## 3-hydroxybutyryl-CoA dehydrogenase (hbd), Clostridioides difficile

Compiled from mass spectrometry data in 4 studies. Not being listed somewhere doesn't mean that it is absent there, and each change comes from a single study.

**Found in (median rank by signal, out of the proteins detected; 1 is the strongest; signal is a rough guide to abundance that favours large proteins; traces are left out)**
cultured cells  #55 of 1600 (3 studies, 50 to 60)
cultured cells (Clostridioides difficile with Agathobacter rectalis)  #89 of 1700 (1 study)

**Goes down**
co-culture with Bifidobacterium longum (separated by transwell membrane, 10 h) vs monoculture [Clostridioides difficile ATCC 9689 cells grown in RCM medium in a transwell bottom chamber]: 2.7-fold (n=4)